## Escherichia coli yccF (Inner membrane protein YccF) [P0AB12]

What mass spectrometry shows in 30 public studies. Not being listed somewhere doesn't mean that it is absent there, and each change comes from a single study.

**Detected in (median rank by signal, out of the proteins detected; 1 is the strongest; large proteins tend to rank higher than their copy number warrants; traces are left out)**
* cultured cells: rank 1100 of 2100 (22 studies, middle half 980 to 1400)
* cultured cells (Escherichia coli with Escherichia phage hildybeyeler): rank 1400 of 2400 (1 study)
* biofilm: rank 1600 of 2400 (1 study)
* cultured cells (Escherichia coli with Escherichia virus T7): rank 1800 of 2700 (1 study)

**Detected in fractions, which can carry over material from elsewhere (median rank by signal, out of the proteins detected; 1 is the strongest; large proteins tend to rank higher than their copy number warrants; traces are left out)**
* cultured cells, insoluble fraction: rank 480 of 1900 (1 study)

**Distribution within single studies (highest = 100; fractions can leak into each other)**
* fractions of cultured cells: Tris/Triton X-100-soluble fraction 100, Tris/SDS-soluble fraction 56

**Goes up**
* Escherichia coli MG1655 cells grown in LB | dnaKJ deletion vs wild type | 1.6-fold (n=2)
* Escherichia coli K-12 cells | editing-deficient IleRS vs wild-type IleRS, both with clpB deletion and norvaline added | 1.7-fold (n=4)
* Escherichia coli K-12 cells | norvaline added vs no addition, editing-deficient IleRS with clpB deletion | 1.8-fold (n=4)
* Escherichia coli K-12 cells | valine added vs no addition, editing-deficient IleRS | 1.6-fold (n=4)
* Escherichia coli K-12 cells | norvaline added vs no addition, editing-deficient IleRS | 1.8-fold (n=4)
* Escherichia coli W3110 Δrha cells carrying a rhamnose-inducible expression vector, grown in LB | periplasmic hGH production (Hbp signal peptide) vs empty vector | quantified only in Hbp-hGH (n=3)
* Escherichia coli K-12 cells growing in LB | 90 min outgrowth vs stationary phase (0 min) | 4.7-fold (n=2)
* Escherichia coli ATCC 25922 grown to early stationary phase in Mueller-Hinton broth | nitroxoline-resistant mutant M10 vs wild type | 1.5-fold (n=4)
* Escherichia coli BW25113 cells grown anaerobically in LB with nitrate | tusA deletion vs wild type | 1.8-fold (n=3)
* Escherichia coli BW25113 cells grown anaerobically in LB with nitrate | mnmA deletion vs wild type | 1.5-fold (n=3)

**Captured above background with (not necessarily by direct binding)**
* anti-FLAG pull-downs of peptidisc-reconstituted membrane proteome from Escherichia coli K-12 cells | PpiD-SPA pull-down vs control pull-down | 2.5-fold (n=6)

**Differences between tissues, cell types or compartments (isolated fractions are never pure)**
* Escherichia coli K-12 MG1655 cells grown in LB to early stationary phase | Tris/Triton X-100-soluble fraction vs Tris-soluble fraction | quantified only in Triton-soluble (n=3)
* Escherichia coli K-12 MG1655 cells grown in LB to early stationary phase | Tris/SDS-soluble fraction vs Tris-soluble fraction | quantified only in SDS-soluble (n=3)